ubiquitinyl hydrolase 1 (NCU04333) in Neurospora crassa

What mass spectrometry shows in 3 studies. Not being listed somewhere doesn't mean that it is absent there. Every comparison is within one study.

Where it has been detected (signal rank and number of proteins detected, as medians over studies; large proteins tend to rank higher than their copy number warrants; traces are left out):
  mycelium  rank 780 of 3600 (1 study)
  cultured cells  rank 810 of 3200 (2 studies, 560 to 1100)
  conidia  rank 2100 of 3600 (1 study)